# Mannose-6-phosphate isomerase (pmi40), Schizosaccharomyces pombe

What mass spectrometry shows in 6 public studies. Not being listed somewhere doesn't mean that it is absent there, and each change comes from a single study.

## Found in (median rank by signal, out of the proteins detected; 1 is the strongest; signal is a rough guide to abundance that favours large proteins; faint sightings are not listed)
* cultured cells  rank 690 of 1800 (4 studies, 200 to 830)

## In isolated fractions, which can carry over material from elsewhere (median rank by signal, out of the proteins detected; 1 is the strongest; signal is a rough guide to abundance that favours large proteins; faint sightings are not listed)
* cultured cells, culture medium  rank 700 of 2800 (1 study)

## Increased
* phosphate-free medium for 8 h vs before starvation, in Schizosaccharomyces pombe whole-cell lysates: 1.5×
* phosphate-free medium for 12 h vs before starvation, in Schizosaccharomyces pombe whole-cell lysates: 1.4×
* phosphate-free medium for 24 h vs before starvation, in Schizosaccharomyces pombe whole-cell lysates: 1.3×
* phosphate starvation for 12 h vs phosphate-replete medium, in culture medium of Schizosaccharomyces pombe cells grown in defined synthetic medium for 12 h: 2.3× (n=3)